# Elongation factor 1-delta (I79_018721) in Cricetulus griseus [G3I5H3]

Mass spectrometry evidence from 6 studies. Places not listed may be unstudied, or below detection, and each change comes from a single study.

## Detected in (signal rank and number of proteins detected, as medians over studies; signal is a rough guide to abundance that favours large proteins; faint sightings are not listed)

• CHO-K1 cells [rank 85 of 3700 (4 studies, 46 to 210)]
• CHO-K1GS cells [rank 180 of 4700 (1 study)]

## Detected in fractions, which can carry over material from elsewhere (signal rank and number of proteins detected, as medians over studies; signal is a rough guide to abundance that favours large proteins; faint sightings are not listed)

• CHO cells, subcellular fractions pooled [rank 140 of 4600 (1 study)]
• CHO-K1 cells, microvesicles [rank 38 of 300 (1 study)]
• CHO cells, culture medium [rank 140 of 1400 (1 study)]

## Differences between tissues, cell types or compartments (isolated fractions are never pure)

• small extracellular vesicles vs microvesicles, logarithmic phase — Cricetulus griseus CHO-K1 cells — 4.1× lower (n=2)